**Plasma lipids after 8 weeks of treadmill endurance training in adult male F344 rats**

Six-month-old male Fischer 344 rats ran on a treadmill five days a week for eight weeks. The protocol was progressive, at about 70% of maximal oxygen uptake, with session length rising from 20 to 50 minutes. Controls were placed on a stationary treadmill on the same schedule. Plasma lipids were profiled by untargeted reversed-phase LC-MS in negative ion mode.

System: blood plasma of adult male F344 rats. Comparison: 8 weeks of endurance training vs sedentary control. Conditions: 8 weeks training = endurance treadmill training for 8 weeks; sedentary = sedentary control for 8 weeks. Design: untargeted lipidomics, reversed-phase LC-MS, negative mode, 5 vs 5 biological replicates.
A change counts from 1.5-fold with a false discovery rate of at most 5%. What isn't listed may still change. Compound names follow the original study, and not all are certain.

Of 128 compounds tested, 5 were higher and 2 lower in “8 weeks training” than in “sedentary”.

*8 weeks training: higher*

| name | fold | consistent replicates |
| --- | --- | --- |
| PC 16:0_22:5 | 2.3-fold | 5/5 |
| PC 32:1 | 1.8-fold | 4/5 |
| LPC 16:1 | 1.7-fold | 5/5 |
| PC 16:0_20:3 | 1.6-fold | 5/5 |
| PC 16:0_18:3 | 1.5-fold | 5/5 |

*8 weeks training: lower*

| molecule | fold | consistent replicates |
| --- | --- | --- |
| PE 16:0_22:6 | 1.8-fold | 5/5 |
| PE 18:0_22:6 | 1.6-fold | 5/5 |

Several palmitoyl-containing phosphatidylcholines (PC 16:0_22:5, PC 16:0_20:3 and PC 16:0_18:3), along with PC 32:1 and LPC 16:1, are higher in trained rats. Two docosahexaenoyl phosphatidylethanolamines, PE 16:0_22:6 and PE 18:0_22:6, are lower.